Gallus gallus DBN1 (Drebrin)

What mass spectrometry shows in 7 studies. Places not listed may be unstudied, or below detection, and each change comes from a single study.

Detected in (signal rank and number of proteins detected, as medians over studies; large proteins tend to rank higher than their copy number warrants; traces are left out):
• brain — #170 of 6300 (1 study)
• midbrain — #400 of 5800 (1 study)
• embryonic fibroblasts — #530 of 2300 (1 study)
• skeletal muscle — #650 of 1000 (1 study)
• bursa of Fabricius (Gallus gallus with Reticuloendotheliosis virus) — #2100 of 5600 (1 study)
• liver — #2100 of 5300 (1 study)

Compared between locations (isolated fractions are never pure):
• migrasomes (collagen) vs cell body [Gallus gallus embryo cells]: 1.4x higher (n=3)